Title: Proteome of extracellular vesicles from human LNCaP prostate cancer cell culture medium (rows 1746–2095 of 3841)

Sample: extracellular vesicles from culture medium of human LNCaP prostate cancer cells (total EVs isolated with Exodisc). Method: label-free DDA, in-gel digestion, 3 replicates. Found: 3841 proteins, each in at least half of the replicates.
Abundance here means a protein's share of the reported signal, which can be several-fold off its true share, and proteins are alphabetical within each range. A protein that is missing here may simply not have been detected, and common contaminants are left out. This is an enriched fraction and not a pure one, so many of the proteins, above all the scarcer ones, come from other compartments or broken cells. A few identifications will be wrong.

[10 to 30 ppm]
gene name	description
AASS	Alpha-aminoadipic semialdehyde synthase, mitochondrial
AATF	Protein AATF
ABCF3	ATP-binding cassette sub-family F member 3
ABHD2	Monoacylglycerol lipase ABHD2
ABI1	Abl interactor 1
ACAD9	Complex I assembly factor ACAD9, mitochondrial
ACOT7	Cytosolic acyl coenzyme A thioester hydrolase
ACP1	Low molecular weight phosphotyrosine protein phosphatase
ACSL4	Long-chain-fatty-acid--CoA ligase 4
ACTA2	Actin, aortic smooth muscle
ADD3	Gamma-adducin
ADO	2-aminoethanethiol dioxygenase
AGPS	Alkyldihydroxyacetonephosphate synthase, peroxisomal
AHCTF1	Protein ELYS
AKAP9	A-kinase anchor protein 9
ALDH3A2	Aldehyde dehydrogenase family 3 member A2
ALDH4A1	Delta-1-pyrroline-5-carboxylate dehydrogenase, mitochondrial
ALDH7A1	Alpha-aminoadipic semialdehyde dehydrogenase
ANAPC7	Anaphase-promoting complex subunit 7
AP1G2	AP-1 complex subunit gamma-like 2
AP2S1	AP-2 complex subunit sigma
APPL2	DCC-interacting protein 13-beta
ARFGEF1	Brefeldin A-inhibited guanine nucleotide-exchange protein 1
ARHGEF2	Rho guanine nucleotide exchange factor 2
ARL2	ADP-ribosylation factor-like protein 2
ARMC8	Armadillo repeat-containing protein 8
ARMCX3	Armadillo repeat-containing X-linked protein 3
ASH2L	Set1/Ash2 histone methyltransferase complex subunit ASH2
ASMTL	Probable bifunctional dTTP/UTP pyrophosphatase/methyltransferase protein
ATG3	Ubiquitin-like-conjugating enzyme ATG3
ATP6V0A1	V-type proton ATPase 116 kDa subunit a 1
ATXN2L	Ataxin-2-like protein
B2M	Beta-2-microglobulin
BAG2	BAG family molecular chaperone regulator 2
BAZ1A	Bromodomain adjacent to zinc finger domain protein 1A
BCAP31	B-cell receptor-associated protein 31
BPHL	Serine hydrolase BPHL
BRIX1	Ribosome biogenesis protein BRX1 homolog
BTD	Biotinidase
CAB39L	Calcium-binding protein 39-like
CALD1	Caldesmon
CAPNS1	Calpain small subunit 1
CBFB	Core-binding factor subunit beta
CBR3	Carbonyl reductase [NADPH] 3
CDK11B	Cyclin-dependent kinase 11B
CDK5	Cyclin-dependent kinase 5
CHD2	Chromodomain-helicase-DNA-binding protein 2
CLIP1	CAP-Gly domain-containing linker protein 1
CLN5	Bis(monoacylglycero)phosphate synthase CLN5
CLPB	Mitochondrial disaggregase
CLPTM1L	Lipid scramblase CLPTM1L
CLUL1	Clusterin-like protein 1
CNOT9	CCR4-NOT transcription complex subunit 9
COA7	Cytochrome c oxidase assembly factor 7
COASY	Bifunctional coenzyme A synthase
COL18A1	Collagen alpha-1(XVIII) chain
COLEC12	Collectin-12
CORO1C	Coronin-1C
CORO7	Coronin-7
CPSF2	Cleavage and polyadenylation specificity factor subunit 2
CPSF7	Cleavage and polyadenylation specificity factor subunit 7
CSNK1A1	Casein kinase I isoform alpha
CSNK2A2	Casein kinase II subunit alpha'
CTBS	Di-N-acetylchitobiase
CUTA	Protein CutA
CYB561	Transmembrane ascorbate-dependent reductase CYB561
CYB5A	Cytochrome b5
CYB5R1	NADH-cytochrome b5 reductase 1
DAZAP1	DAZ-associated protein 1
DBN1	Drebrin
DCTPP1	dCTP pyrophosphatase 1
DDX24	ATP-dependent RNA helicase DDX24
DDX42	ATP-dependent RNA helicase DDX42
DDX54	ATP-dependent RNA helicase DDX54
DEGS1	Sphingolipid delta(4)-desaturase DES1
DHPS	Deoxyhypusine synthase
DHX30	ATP-dependent RNA helicase DHX30
DLGAP5	Disks large-associated protein 5
DNAJC10	DnaJ homolog subfamily C member 10
DNAJC11	DnaJ homolog subfamily C member 11
DNAJC7	DnaJ homolog subfamily C member 7
DRG1	Developmentally-regulated GTP-binding protein 1
DUS2	tRNA-dihydrouridine(20) synthase [NAD(P)+]-like
DUSP23	Dual specificity protein phosphatase 23
DUT	Deoxyuridine 5'-triphosphate nucleotidohydrolase, mitochondrial
DYSF	Dysferlin
EARS2	Nondiscriminating glutamyl-tRNA synthetase EARS2, mitochondrial
ECI2	Enoyl-CoA delta isomerase 2
EEF1E1	Eukaryotic translation elongation factor 1 epsilon-1
EFL1	Elongation factor-like GTPase 1
EIF2B4	Translation initiation factor eIF2B subunit delta
EIF2B5	Translation initiation factor eIF2B subunit epsilon
EIF3J	Eukaryotic translation initiation factor 3 subunit J
ELOC	Elongin-C
ENOPH1	Enolase-phosphatase E1
EPB41L3	Band 4.1-like protein 3
EPS15	Epidermal growth factor receptor substrate 15
EWSR1	RNA-binding protein EWS
FAH	Fumarylacetoacetase
FASTKD2	FAST kinase domain-containing protein 2, mitochondrial
FASTKD5	FAST kinase domain-containing protein 5, mitochondrial
FBXO2	F-box only protein 2
FLAD1	FAD synthase
FRAS1	Extracellular matrix organizing protein FRAS1
FUBP3	Far upstream element-binding protein 3
FUCA1	Tissue alpha-L-fucosidase
FUCA2	Plasma alpha-L-fucosidase
FXR2	RNA-binding protein FXR2
GALE	UDP-glucose 4-epimerase
GATAD2B	Transcriptional repressor p66-beta
GDF11	Growth/differentiation factor 11
GIPC1	PDZ domain-containing protein GIPC1
GIT1	ARF GTPase-activating protein GIT1
GLOD4	Glyoxalase domain-containing protein 4
GM2A	Ganglioside GM2 activator
GNB1	Guanine nucleotide-binding protein G(I)/G(S)/G(T) subunit beta-1
GNPTG	N-acetylglucosamine-1-phosphotransferase subunit gamma
GOLPH3	Golgi phosphoprotein 3
GOLPH3L	Golgi phosphoprotein 3-like
GPX1	Glutathione peroxidase 1
GPX8	Probable glutathione peroxidase 8
GRK2	Beta-adrenergic receptor kinase 1
GRPEL1	GrpE protein homolog 1, mitochondrial
GSK3B	Glycogen synthase kinase-3 beta
H1-10	Histone H1.10
H3-3A	Histone H3.3
HACD3	Very-long-chain (3R)-3-hydroxyacyl-CoA dehydratase 3
HAGH	Hydroxyacylglutathione hydrolase, mitochondrial
HEBP2	Heme-binding protein 2
HMGCS1	Hydroxymethylglutaryl-CoA synthase, cytoplasmic
HNRNPDL	Heterogeneous nuclear ribonucleoprotein D-like
HNRNPH3	Heterogeneous nuclear ribonucleoprotein H3
HPN	Serine protease hepsin
HSD17B12	Very-long-chain 3-oxoacyl-CoA reductase
HSPA2	Heat shock-related 70 kDa protein 2
HSPA4L	Heat shock 70 kDa protein 4L
IDH3A	Isocitrate dehydrogenase [NAD] subunit alpha, mitochondrial
IFT25	Intraflagellar transport protein 25 homolog
IMP4	U3 small nucleolar ribonucleoprotein protein IMP4
IPO8	Importin-8
ISOC2	Isochorismatase domain-containing protein 2
ITFG1	T-cell immunomodulatory protein
ITGB5	Integrin beta-5
ITPK1	Inositol-tetrakisphosphate 1-kinase
KIAA0319L	Dyslexia-associated protein KIAA0319-like protein
KLK2	Kallikrein-2
KPNA4	Importin subunit alpha-3
KRT7	Keratin, type II cytoskeletal 7
LACTB2	Endoribonuclease LACTB2
LAMB3	Laminin subunit beta-3
LASP1	LIM and SH3 domain protein 1
LCLAT1	Lysocardiolipin acyltransferase 1
LEMD2	LEM domain-containing protein 2
LGALS1	Galectin-1
LHPP	Phospholysine phosphohistidine inorganic pyrophosphate phosphatase
LMNB2	Lamin-B2
LRRC15	Leucine-rich repeat-containing protein 15
LRRC40	Leucine-rich repeat-containing protein 40
LRRFIP1	Leucine-rich repeat flightless-interacting protein 1
LSM14A	Protein LSM14 homolog A
MAP4	Microtubule-associated protein 4
MAT2B	Methionine adenosyltransferase 2 subunit beta
MDC1	Mediator of DNA damage checkpoint protein 1
METTL26	Methyltransferase-like 26
MICAL1	[F-actin]-monooxygenase MICAL1
MMS19	MMS19 nucleotide excision repair protein homolog
MOV10	Helicase MOV-10
MRI1	Methylthioribose-1-phosphate isomerase
MRPL24	Large ribosomal subunit protein uL24m
MSI2	RNA-binding protein Musashi homolog 2
MT-CO2	Cytochrome c oxidase subunit 2
MTCH2	Mitochondrial carrier homolog 2
MYADM	Myeloid-associated differentiation marker
MYCBP2	E3 ubiquitin-protein ligase MYCBP2
MYL6	Myosin light polypeptide 6
MYO1B	Unconventional myosin-Ib
MYO1E	Unconventional myosin-Ie
NACC1	Nucleus accumbens-associated protein 1
NAGA	Alpha-N-acetylgalactosaminidase
NAXD	ATP-dependent (S)-NAD(P)H-hydrate dehydratase
NCLN	BOS complex subunit NCLN
NELFB	Negative elongation factor B
NFS1	Cysteine desulfurase
NHERF2	Na(+)/H(+) exchange regulatory cofactor NHE-RF2
NHLRC2	NHL repeat-containing protein 2
NIBAN1	Protein Niban 1
NMRAL1	NmrA-like family domain-containing protein 1
NPM3	Nucleoplasmin-3
NRBP1	Nuclear receptor-binding protein
NT5E	5'-nucleotidase
NTPCR	Cancer-related nucleoside-triphosphatase
NUCB2	Nucleobindin-2
NUDCD1	NudC domain-containing protein 1
NUDT16	U8 snoRNA-decapping enzyme
NUDT16L1	Tudor-interacting repair regulator protein
NUDT19	Acyl-coenzyme A diphosphatase NUDT19
NUDT2	Bis(5'-nucleosyl)-tetraphosphatase [asymmetrical]
NUP214	Nuclear pore complex protein Nup214
NUP54	Nucleoporin p54
NUP85	Nuclear pore complex protein Nup85
OAT	Ornithine aminotransferase, mitochondrial
OCLN	Occludin
OTULIN	Ubiquitin thioesterase otulin
PAPSS1	Bifunctional 3'-phosphoadenosine 5'-phosphosulfate synthase 1
PBK	Lymphokine-activated killer T-cell-originated protein kinase
PCDHGA10	Protocadherin gamma-A10
PDCD10	Programmed cell death protein 10
PDHB	Pyruvate dehydrogenase E1 component subunit beta, mitochondrial
PDK3	[Pyruvate dehydrogenase (acetyl-transferring)] kinase isozyme 3, mitochondrial
PEX11G	Peroxisomal membrane protein 11C
PEX5	Peroxisomal targeting signal 1 receptor
PGLS	6-phosphogluconolactonase
PGM5	Phosphoglucomutase-like protein 5
PLAA	Phospholipase A-2-activating protein
PNPO	Pyridoxine-5'-phosphate oxidase
POFUT2	GDP-fucose protein O-fucosyltransferase 2
POLD1	DNA polymerase delta catalytic subunit
POLR2A	DNA-directed RNA polymerase II subunit RPB1
PPID	Peptidyl-prolyl cis-trans isomerase D
PPIF	Peptidyl-prolyl cis-trans isomerase F, mitochondrial
PPM1A	Protein phosphatase 1A
PPP1CB	Serine/threonine-protein phosphatase PP1-beta catalytic subunit
PPP1CC	Serine/threonine-protein phosphatase PP1-gamma catalytic subunit
PPP2R5A	Serine/threonine-protein phosphatase 2A 56 kDa regulatory subunit alpha isoform
PRKAA1	5'-AMP-activated protein kinase catalytic subunit alpha-1
PROM2	Prominin-2
PRPF6	Pre-mRNA-processing factor 6
PRPS2	Ribose-phosphate pyrophosphokinase 2
PRSS8	Prostasin
PSAP	Prosaposin
PSMD10	26S proteasome non-ATPase regulatory subunit 10
PSMG2	Proteasome assembly chaperone 2
PTGES2	Prostaglandin E synthase 2
PTK2B	Protein-tyrosine kinase 2-beta
PTP4A1	Protein tyrosine phosphatase type IVA 1
PTPN6	Tyrosine-protein phosphatase non-receptor type 6
PTX3	Pentraxin-related protein PTX3
PURB	Transcriptional regulator protein Pur-beta
PYCR2	Pyrroline-5-carboxylate reductase 2
RALY	RNA-binding protein Raly
RAP2A	Ras-related protein Rap-2a
RAVER1	Ribonucleoprotein PTB-binding 1
RBM14	RNA-binding protein 14
RBM34	RNA-binding protein 34
RCN1	Reticulocalbin-1
RECQL	ATP-dependent DNA helicase Q1
RELN	Reelin
RETSAT	All-trans-retinol 13,14-reductase
RICTOR	Rapamycin-insensitive companion of mTOR
RMDN1	Regulator of microtubule dynamics protein 1
RNF40	E3 ubiquitin-protein ligase BRE1B
RPL18A	Large ribosomal subunit protein eL20
RPL21	Large ribosomal subunit protein eL21
RPL23	Large ribosomal subunit protein uL14
RPL23A	Large ribosomal subunit protein uL23
RPL24	Large ribosomal subunit protein eL24
RPL34	Large ribosomal subunit protein eL34
RPS17	Small ribosomal subunit protein eS17
RPS24	Small ribosomal subunit protein eS24
RPS27	Small ribosomal subunit protein eS27
RPS6KA1	Ribosomal protein S6 kinase alpha-1
RRP8	Ribosomal RNA-processing protein 8
SBNO1	Protein strawberry notch homolog 1
SCARB1	Scavenger receptor class B member 1
SCLY	Selenocysteine lyase
SCYL1	N-terminal kinase-like protein
SDE2	Splicing regulator SDE2
SEC24B	Protein transport protein Sec24B
SELENOP	Selenoprotein P
SEPTIN3	Neuronal-specific septin-3
SETD7	Histone-lysine N-methyltransferase SETD7
SEZ6L2	Seizure 6-like protein 2
SF3B4	Splicing factor 3B subunit 4
SIRT2	NAD-dependent protein deacetylase sirtuin-2
SKIC8	Superkiller complex protein 8
SLC12A2	Solute carrier family 12 member 2
SLC25A12	Electrogenic aspartate/glutamate antiporter SLC25A12, mitochondrial
SLC25A24	Mitochondrial adenyl nucleotide antiporter SLC25A24
SLC25A4	ADP/ATP translocase 1
SLC30A1	Proton-coupled zinc antiporter SLC30A1
SLC30A7	Zinc transporter 7
SLC33A1	Acetyl-coenzyme A transporter 1
SLIRP	SRA stem-loop-interacting RNA-binding protein, mitochondrial
SMPD1	Sphingomyelin phosphodiesterase
SNF8	Vacuolar-sorting protein SNF8
SNX27	Sorting nexin-27
SNX4	Sorting nexin-4
SOD2	Superoxide dismutase [Mn], mitochondrial
SPAG9	C-Jun-amino-terminal kinase-interacting protein 4
SPTLC1	Serine palmitoyltransferase 1
SSR1	Translocon-associated protein subunit alpha
STIM1	Stromal interaction molecule 1
STK26	Serine/threonine-protein kinase 26
STT3A	Dolichyl-diphosphooligosaccharide--protein glycosyltransferase subunit STT3A
STUB1	E3 ubiquitin-protein ligase CHIP
SUCLA2	Succinate--CoA ligase [ADP-forming] subunit beta, mitochondrial
SUPT6H	Transcription elongation factor SPT6
SYMPK	Symplekin
TATDN1	Deoxyribonuclease TATDN1
TBC1D17	TBC1 domain family member 17
TBCE	Tubulin-specific chaperone E
TEX10	Testis-expressed protein 10
THOC6	THO complex subunit 6
THUMPD1	THUMP domain-containing protein 1
TICAM2	TIR domain-containing adapter molecule 2
TIMM50	Mitochondrial import inner membrane translocase subunit TIM50
TIMMDC1	Complex I assembly factor TIMMDC1, mitochondrial
TLK2	Serine/threonine-protein kinase tousled-like 2
TM9SF4	Transmembrane 9 superfamily member 4
TMEM109	Voltage-gated monoatomic cation channel TMEM109
TMEM63B	Mechanosensitive cation channel TMEM63B
TMEM65	Transmembrane protein 65
TOM1	Target of Myb1 membrane trafficking protein
TOMM34	Mitochondrial import receptor subunit TOM34
TOP2A	DNA topoisomerase 2-alpha
TP53RK	EKC/KEOPS complex subunit TP53RK
TPD52L2	Tumor protein D54
TSPAN9	Tetraspanin-9
TSR1	Pre-rRNA-processing protein TSR1 homolog
TTC13	Tetratricopeptide repeat protein 13
TTC21B	Tetratricopeptide repeat protein 21B
TUBA1A	Tubulin alpha-1A chain
TUBB2A	Tubulin beta-2A chain
TUBG1	Tubulin gamma-1 chain
U2AF1	Splicing factor U2AF 35 kDa subunit
UBE2I	SUMO-conjugating enzyme UBC9
UBE3C	Ubiquitin-protein ligase E3C
UBE4A	Ubiquitin conjugation factor E4 A
UBXN6	UBX domain-containing protein 6
UCHL3	Ubiquitin carboxyl-terminal hydrolase isozyme L3
UCK2	Uridine-cytidine kinase 2
USP10	Ubiquitin carboxyl-terminal hydrolase 10
USP13	Ubiquitin carboxyl-terminal hydrolase 13
UTP20	Small subunit processome component 20 homolog
VAPA	Vesicle-associated membrane protein-associated protein A
VARS2	Valine--tRNA ligase, mitochondrial
VASN	Vasorin
VASP	Vasodilator-stimulated phosphoprotein
VPS13A	Intermembrane lipid transfer protein VPS13A
VPS51	Vacuolar protein sorting-associated protein 51 homolog
WASHC4	WASH complex subunit 4
WDR11	WD repeat-containing protein 11
WDR46	WD repeat-containing protein 46
WDR82	WD repeat-containing protein 82
WLS	Protein wntless homolog
YIF1B	Protein YIF1B
YTHDC2	3'-5' RNA helicase YTHDC2
ZC3HC1	Zinc finger C3HC-type protein 1
ZNF217	Zinc finger protein 217
ZZEF1	Zinc finger ZZ-type and EF-hand domain-containing protein 1